== LSM12 homolog (LSM12), Macaca fascicularis ==

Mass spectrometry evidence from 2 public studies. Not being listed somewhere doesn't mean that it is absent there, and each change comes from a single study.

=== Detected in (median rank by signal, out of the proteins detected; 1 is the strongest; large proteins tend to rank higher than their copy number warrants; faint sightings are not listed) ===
cerebral cortex  no. 2700 of 5300 (1 study)
spinal cord  no. 3100 of 5200 (1 study)

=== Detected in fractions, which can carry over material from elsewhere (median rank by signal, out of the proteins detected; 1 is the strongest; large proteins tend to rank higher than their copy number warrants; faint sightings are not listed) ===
cerebral cortex, synaptosomes  no. 2300 of 7900 (1 study)